**Mus musculus Disheveled-associated activator of morphogenesis 1 (Daam1) [Q8BPM0]**

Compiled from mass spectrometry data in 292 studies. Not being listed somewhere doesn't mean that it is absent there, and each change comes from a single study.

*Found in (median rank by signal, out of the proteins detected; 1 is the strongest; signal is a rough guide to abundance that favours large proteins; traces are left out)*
thalamus — no. 1000 of 8800 (1 study)
bone marrow neutrophils — no. 730 of 3400 (1 study)
heart left ventricle — no. 940 of 5000 (3 studies, 810 to 2500)
ML-1 cells — no. 1200 of 7000 (1 study)
B16-F10 cells — no. 1400 of 7400 (1 study)
forebrain — no. 1600 of 7600 (1 study)
colon epithelial cells — no. 1600 of 6800 (3 studies, 730 to 3100)
colon epithelium (Mus musculus with Citrobacter rodentium) — no. 1600 of 6300 (1 study)
cultured hippocampal neurons — no. 1400 of 4400 (1 study)
prefrontal cortex — no. 1600 of 5600 (4 studies, 820 to 2000)
diaphragm — no. 1900 of 6100 (1 study)
lung — no. 1800 of 6000 (16 studies, middle half 1400 to 2200)
hippocampal neurons — no. 2100 of 7300 (2 studies, 1500 to 2600)
bone marrow inflammatory monocytes — no. 2000 of 6700 (1 study)
hepatocytes — no. 2200 of 7100 (2 studies, 1100 to 3300)
hypothalamus — no. 2100 of 6300 (5 studies, 1300 to 2400)
glomeruli — no. 2600 of 9700 (1 study)
cerebral microvessels — no. 1300 of 2300 (1 study)
cerebellum — no. 2200 of 6600 (5 studies, 220 to 2900)
intestinal crypts — no. 1700 of 4100 (1 study)
right atrium — no. 2000 of 5500 (2 studies)
embryo head — no. 2400 of 7400 (1 study)
lung neutrophils — no. 1700 of 3800 (1 study)
cerebral cortex — no. 2300 of 6600 (9 studies, middle half 2100 to 3000)
cardiac outflow tract — no. 2200 of 6200 (1 study)
glomerulus — no. 2300 of 6300 (3 studies, 2200 to 3300)
brain — no. 2200 of 5800 (32 studies, middle half 1300 to 3000)
late 1-cell embryo — no. 2100 of 5200 (2 studies, 1400 to 2800)
E0771 cells — no. 2300 of 6000 (1 study)
left atrium — no. 2100 of 5300 (2 studies, 2000 to 2200)
hippocampal CA pyramidal cell layer — no. 1800 of 3800 (1 study)
cardiomyocytes — no. 2300 of 5800 (2 studies, 1400 to 3100)
bone marrow — no. 2600 of 7600 (2 studies, 1900 to 3400)
striatum — no. 2400 of 6100 (6 studies, 780 to 3200)
subcutaneous white adipose tissue — no. 2400 of 6100 (1 study)
cortical neurons — no. 2200 of 5500 (6 studies, 580 to 2800)
RAW264.7 cells — no. 1600 of 2800 (1 study)
large intestine — no. 2700 of 7300 (1 study)
retina — no. 2700 of 7300 (3 studies, 2100 to 3200)
hippocampus — no. 2300 of 5200 (25 studies, middle half 1700 to 2700)
lung fibroblasts — no. 2700 of 7100 (1 study)
heart — no. 2200 of 4700 (14 studies, middle half 2100 to 3100)
olfactory bulb — no. 2300 of 5200 (2 studies)
lens — no. 1800 of 3200 (1 study)
NIH-3T3 cells — no. 2500 of 5800 (2 studies, 1700 to 3400)
kidney glomerulus — no. 3100 of 8800 (1 study)
thoracic aorta — no. 3000 of 7900 (1 study)
left ventricle — no. 2300 of 4800 (4 studies, 1500 to 3200)
superior mesenteric artery — no. 1600 of 2400 (1 study)
spinal cord — no. 2400 of 5300 (2 studies, 2100 to 2700)
right ventricle — no. 2300 of 4900 (2 studies, 2200 to 2500)
primary neurons — no. 3200 of 9200 (1 study)
cortical neurons (Mus musculus with West Nile virus) — no. 2400 of 4800 (1 study)
MIN6 cells — no. 3100 of 8300 (1 study)
quadriceps muscle — no. 1900 of 3100 (1 study)
circle of Willis — no. 2200 of 4000 (1 study)
gonadal adipose tissue — no. 2800 of 6400 (1 study)
visceral adipose tissue — no. 3300 of 8700 (1 study)
hepatoma cells — no. 3300 of 8600 (1 study)
cortex — no. 2700 of 5400 (2 studies, 2500 to 2800)
spinal cord neural stem cells — no. 2600 of 5400 (1 study)
Hepa 1-6 cells — no. 3200 of 7800 (1 study)
spleen — no. 3100 of 7000 (10 studies, middle half 2700 to 4400)
subcutaneous adipose tissue — no. 3500 of 8700 (1 study)
lymph node T cells — no. 3100 of 7000 (1 study)
dentate gyrus — no. 2600 of 4700 (1 study)
liver — no. 2800 of 5700 (41 studies, middle half 2500 to 3600)
embryonic fibroblasts — no. 3300 of 7700 (7 studies, 3100 to 4300)
CD4+ T cells — no. 3200 of 7100 (3 studies, 3000 to 4200)
Th17 cells — no. 3000 of 6000 (1 study)
ovary — no. 3000 of 5900 (1 study)
muscle — no. 2300 of 3500 (1 study)
cortical astrocytes — no. 3200 of 6500 (1 study)
liver sinusoidal endothelial cells — no. 3200 of 6500 (1 study)
liver endothelial cells — no. 2600 of 4100 (1 study)
tendon — no. 2400 of 3600 (1 study)
aorta — no. 2800 of 4600 (2 studies, 2500 to 3000)
nucleus accumbens — no. 3000 of 5400 (1 study)
dorsal root ganglion — no. 3600 of 7600 (2 studies, 2600 to 4600)
sublingual gland — no. 2600 of 3900 (1 study)
kidney — no. 3500 of 6700 (9 studies, middle half 3100 to 4400)
bone marrow-derived macrophages — no. 3700 of 7200 (2 studies, 3000 to 4400)
forearm bone — no. 3500 of 6400 (1 study)
brown adipose tissue — no. 3600 of 6600 (2 studies, 2600 to 4500)
LLC cells — no. 3300 of 5500 (1 study)
small intestine — no. 3200 of 5200 (1 study)
late 2-cell embryo — no. 3200 of 5200 (2 studies, 2900 to 3500)
MH22a cells — no. 3600 of 6300 (1 study)
stomach — no. 4000 of 7700 (3 studies, 2300 to 4100)
B16 cells — no. 3400 of 5600 (1 study)
naive CD4+ T cells — no. 3100 of 4500 (1 study)
N9 microglia — no. 3700 of 6300 (1 study)
lung tumor — no. 3400 of 5500 (1 study)
anterior presomitic mesoderm — no. 4100 of 7800 (1 study)
brain endothelial cells — no. 3700 of 6400 (2 studies, 3400 to 4100)
fibroblasts — no. 4200 of 7900 (1 study)
femur — no. 3700 of 6200 (1 study)
somites — no. 4200 of 7800 (1 study)
NSC-34 cells — no. 3800 of 6300 (1 study)
ileum — no. 3900 of 6100 (1 study)
spinal cord macrophages — no. 4600 of 8400 (1 study)
C2C12 cells — no. 3900 of 6100 (2 studies, 2900 to 5000)
distal colon — no. 3900 of 6000 (1 study)
intestinal epithelial cells — no. 4400 of 7300 (1 study)
immortalized bone marrow-derived macrophages — no. 4100 of 6300 (1 study)
neural retina — no. 4100 of 6200 (2 studies, 3700 to 4400)
podocytes — no. 4500 of 7400 (1 study)
posterior presomitic mesoderm — no. 4600 of 7800 (1 study)
hippocampal graft (Homo sapiens with Mus musculus) — no. 4600 of 7600 (1 study)
proximal colon — no. 4100 of 5900 (1 study)
intestine — no. 4800 of 7800 (2 studies, 4200 to 5400)
gonadal white adipocytes — no. 4800 of 7600 (1 study)
colon — no. 5300 of 8800 (3 studies, 5000 to 5800)
IMG microglial cells — no. 5000 of 7300 (1 study)
microglia — no. 5700 of 8500 (2 studies, 4700 to 6600)

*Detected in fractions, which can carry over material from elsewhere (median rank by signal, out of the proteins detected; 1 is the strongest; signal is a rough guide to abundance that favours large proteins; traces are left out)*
B16-F1 cells, extracellular vesicles — no. 130 of 1500 (1 study)
B16-F1R2 cells, extracellular vesicles — no. 140 of 1500 (1 study)
brain and spinal cord, myelin — no. 250 of 4400 (1 study)
dermal microvascular endothelial cells, extracellular vesicles — no. 240 of 3300 (1 study)
lung, integral membranes — no. 230 of 2200 (1 study)
brain, membranes — no. 350 of 4300 (2 studies, 270 to 430)
brain, myelin — no. 220 of 1600 (1 study)
B16-F10 cells, extracellular vesicles — no. 250 of 1400 (2 studies, 170 to 330)
forebrain, integral membranes — no. 320 of 1900 (1 study)
cerebral cortex, synaptoneurosomes — no. 680 of 8600 (1 study)
heart, membranes — no. 770 of 4900 (1 study)
lung, extracellular vesicles — no. 700 of 3600 (1 study)
spleen, integral membranes — no. 560 of 2200 (1 study)
brain, synaptoneurosomes — no. 890 of 4300 (1 study)
spinal cord, insoluble fraction — no. 890 of 3800 (1 study)
brain, synaptic vesicles — no. 850 of 3100 (1 study)
E0771 LM2 cells, plasma membrane — no. 890 of 3300 (1 study)
cerebral cortex, synaptosomes — no. 1100 of 4800 (1 study)
MH-S cells, extracellular vesicles — no. 1200 of 4300 (1 study)
heart left ventricle, soluble fraction — no. 1400 of 5500 (1 study)
hippocampus, synaptosomes — no. 1600 of 6400 (2 studies, 1000 to 2100)
striatum, synaptosomes — no. 2300 of 7800 (1 study)

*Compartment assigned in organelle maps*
plasma membrane (UniProt gives cytoplasm and cytoskeleton) — cortical neurons, liver, E14TG2a cells

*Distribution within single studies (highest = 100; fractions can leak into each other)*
brain 100, liver 52, kidney 45
lung 100, spleen 68, brain 67, bone marrow 59, down to small intestine 30
fractions of 4T1 cells: small extracellular vesicles 100, large extracellular vesicles 53, blebbisomes 35, motile vesicles 26, down to 2800 g pellet 21

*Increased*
TLR9 ligand added vs none, in wild-type B cells stimulated with anti-IgM and anti-CD40 [splenic CD23+ B cells from mice, purified and stimulated in vitro]: 1.5-fold (n=4)
Compound 27 Elovl1 inhibitor (5 days) vs vehicle [cytoplasmic fraction of bone marrow cells from INR leukemic mice co-cultured with bone marrow endothelial cells]: 1.6-fold (n=3)
LPS (10 ng/ml, 24 h) vs untreated [bone marrow-derived macrophages differentiated in vitro with M-CSF from C57BL/6J mice]: 1.6-fold (n=4)
Elp3 knockout vs control, both with 50 nM rapamycin [mouse EPP2 pancreatic cancer cells with doxycycline-induced Cas9]: 1.9-fold (n=5)
LPS (24 h) vs untreated, in wild type cells [immortalized adult-derived mouse microglial (IMG) cells]: 1.8-fold (n=3)
LPS (24 h) vs untreated, in Kdm5b knockout cells [immortalized adult-derived mouse microglial (IMG) cells]: 1.6-fold (n=3)
Slc6a6 (TauT) knockout vs wild type [Lin-negative leukemia stem cells sorted from spleens of leukemic mice]: 2.1-fold (n=5)
Neisseria OMVs (50 µg/mL, 24 h) vs PBS [mouse macrophages in culture]: 1.8-fold (n=3)
LPS (100 ng/ml, 24 h) vs untrained [macrophages differentiated in culture from mouse Hoxb8 progenitors with M-CSF]: 2.4-fold (n=4)
poly(I:C) (10 µg/ml, 24 h) vs untrained [macrophages differentiated in culture from mouse Hoxb8 progenitors with M-CSF]: 2.4-fold (n=4)
CpG vs mock [MutuDC dendritic cell line from mouse]: quantified only in CpG (n=3)
E15.5 vs E14 [neocortex lysate of CD-1 mice]: 2.8-fold (n=3)
cerulein-induced acute pancreatitis vs sham [pancreas of mice]: 1.7-fold (n=6)
24 h 2D culture of primary hepatocytes vs whole liver [primary hepatocytes isolated from liver of adult male C57BL/6NTac mice and 2D-cultured vs liver of adult male C57BL/6NTac mice]: quantified only in Cultured 24 h (n=8)
early diplotene vs late pachytene spermatocytes [sorted male germ cells from mouse testis]: 1.7-fold (n=3)

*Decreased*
Zbed6 knockout vs wild type [C2C12 mouse myoblast cells]: 3.1-fold
day 3 vs day 0 of reprogramming, wild-type [mouse embryonic fibroblasts and early iPSC colonies during reprogramming with Yamanaka factors]: 2-fold (n=3)
day 3 vs day 0 of reprogramming, CYLD-deficient [mouse embryonic fibroblasts and early iPSC colonies during reprogramming with Yamanaka factors]: 3.1-fold (n=3)
medium from Atg7 knockout adipocytes vs medium from wild type adipocytes, both on high-fat diet [medium conditioned for 24 h by gonadal white adipose tissue adipocytes from high-fat-diet-fed mice]: 1.8-fold (n=4)
heterozygous Chchd10 mutant knock-in vs wild type [heart tissue of mice]: 1.5-fold (n=4)
Foxn1 overexpression vs GFP control, both in normoxia [cultured mouse keratinocytes co-cultured with dermal fibroblasts]: 1.8-fold
Foxn1 overexpression vs GFP control, both in hypoxia [cultured mouse keratinocytes co-cultured with dermal fibroblasts]: 1.7-fold
late 2-cell embryos vs late 1-cell embryos [late 2-cell embryos of B6D2F1 mice vs late 1-cell embryos of B6D2F1 mice]: 4.5-fold (n=2)
DEN-induced tumor vs saline-treated liver [mitochondria isolated from liver of adult C3H/HeJ mice]: 2.6-fold (n=8)
hepatocyte Tsc1 knockout with RagA GTP vs wild type [livers of adult female mice after 24 h fasting]: 1.5-fold (n=4)
liver-specific Lonp1 knockout vs wild type [liver of mice]: 1.7-fold (n=3)
hepatocyte-specific Atg7 knockout vs control [cytoplasmic fraction of livers from 3-month-old C57BL/6 mice]: 3.3-fold
C26 tumour-bearing cachexia vs PBS control, both vehicle-treated [liver of adult male CD2F1 mice]: 1.5-fold (n=4)
Ndufs4 knockout vs non-targeting control [allograft tumors of mouse melanoma cells grown in C57BL/6 mice]: 1.7-fold (n=4)
IFN-γ and LPS (24 h) vs untreated [mouse RAW264.7 macrophage cell line]: 2.8-fold (n=3, technical repeats)
smooth muscle-specific LRP1 knockout vs wild type [superior mesenteric artery of 14-week-old mice]: quantified only in wild type (n=4)
IRE1 knockout vs wild type [murine T cells]: 1.5-fold (n=3)

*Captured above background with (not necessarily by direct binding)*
BMAL1 pull-down vs IgG control, with benzonase [benzonase-treated chromatin immunoprecipitates from formaldehyde-crosslinked liver of C57BL/6N mice]: 4.2-fold (n=4)

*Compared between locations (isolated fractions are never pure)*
MoVes vs small EVs [extracellular vesicles from mouse 4T1 breast cancer cells]: 3.4-fold lower (n=3)
MoVes vs large EVs [extracellular vesicles from mouse 4T1 breast cancer cells]: 2.4-fold lower (n=3)
kidney vs brain [Mus musculus]: 2.2-fold lower (n=2)
kidney vs brain [Mus musculus]: 1.7-fold lower (n=2)
kidney vs liver, ZT7 [Mus musculus nuclear extract]: 1.9-fold lower (n=3)
liver vs brain [Mus musculus]: 1.9-fold lower (n=2)
liver vs brain [Mus musculus]: 1.6-fold lower (n=2)
lung vs liver, ZT7 [Mus musculus nuclear extract]: 2.5-fold higher (n=3)
lung vs liver, ZT10 [Mus musculus nuclear extract]: 3.4-fold higher (n=3)
TIS vs parental cell lysate [Mus musculus T-cell blasts]: 13-fold higher (n=3)
TIS vs parental cell lysate [Mus musculus T-cell blasts]: 5-fold higher (n=3)

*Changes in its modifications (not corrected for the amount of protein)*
Y401 phosphotyrosine (Q8BPM0): Fgfr2 lacking exon 18 vs full-length Fgfr2 [mouse NMuMG mammary epithelial cells stably expressing the indicated construct]: 2.2-fold higher (n=3)